== Catalase (katE), Acinetobacter baumannii ==

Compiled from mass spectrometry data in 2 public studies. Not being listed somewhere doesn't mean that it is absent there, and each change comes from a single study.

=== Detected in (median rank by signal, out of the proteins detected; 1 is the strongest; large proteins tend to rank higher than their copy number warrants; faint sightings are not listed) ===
- cultured cells — no. 34 of 1600 (2 studies, 26 to 41)

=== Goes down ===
- surA skp degP triple knockout vs wild type, in whole-cell lysates of Acinetobacter baumannii AB5075 grown in LB: 2.5× (n=3)
- surA skp degP triple knockout vs wild type, in membrane fractions of Acinetobacter baumannii AB5075 grown in LB: 2.8× (n=3)